Peroxidase 67 (PER67), Arabidopsis thaliana

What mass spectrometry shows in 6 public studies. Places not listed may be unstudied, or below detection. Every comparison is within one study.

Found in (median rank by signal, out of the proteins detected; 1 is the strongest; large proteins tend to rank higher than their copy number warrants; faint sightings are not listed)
* whole plant | #1900 of 7500 (2 studies, 1500 to 2300)
* mature pollen | #1700 of 3700 (1 study)

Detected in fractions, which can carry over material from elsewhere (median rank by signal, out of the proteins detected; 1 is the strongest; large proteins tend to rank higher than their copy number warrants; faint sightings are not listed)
* rosette, apoplast | #220 of 820 (1 study)

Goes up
* apoplastic fluid from leaves of Arabidopsis thaliana | Albugo candida Nc2 infection (10 days) vs uninfected | 8.3x (n=3)

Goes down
* apoplastic cell wall-associated proteins extracted with CaCl2 from rosettes of Arabidopsis thaliana accession Col-0 | cold acclimation vs non-acclimated | 2.7x (n=4)
* apoplastic cell wall-associated proteins extracted with CaCl2 from rosettes of Arabidopsis thaliana accession N14 | cold acclimation vs non-acclimated | 2.4x (n=4)
* whole Arabidopsis thaliana plants | var1-1 mutant vs wild type, under cold stress at 12 °C | quantified only in WT cold (n=3)